CAR 22:5

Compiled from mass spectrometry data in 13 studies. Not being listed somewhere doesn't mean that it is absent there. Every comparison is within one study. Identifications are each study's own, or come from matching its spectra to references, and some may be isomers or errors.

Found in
  ear skin (Mus musculus) | 2 studies
  skeletal muscle (Mus musculus) | 2 studies
  liver (Mus musculus) | 2 studies
  lung (Mus musculus) | 2 studies
  subcutaneous adipose tissue (Homo sapiens) | 1 study
  visceral adipose tissue (Homo sapiens) | 1 study
  MIA PaCa-2 cells (Homo sapiens) | 1 study
  blood (Homo sapiens) | 1 study
  adrenal gland (Mus musculus) | 1 study
  eye (Mus musculus) | 1 study
  testis (Mus musculus) | 1 study
  cerebral cortex (Mus musculus) | 1 study
  blood plasma (Mus musculus) | 1 study
  skeletal muscle (tibialis anterior) (Mus musculus) | 1 study
  skeletal muscle (upper arm) (Mus musculus) | 1 study
  retina (Mus musculus) | 1 study
  kidney (Mus musculus) | 1 study
  liver tumor (Mus musculus) | 1 study

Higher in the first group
  ear skin of mice at 10 weeks of age; Spade vs wild type at 10 weeks: 2.5x (n=3)

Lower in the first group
  cerebral cortex of male C57BL/6J mice; aged (112 weeks) vs young (8 weeks): 2x (n=5)
  urine of adult human donors; Alport syndrome vs diabetic kidney disease: 1.9x (n=15)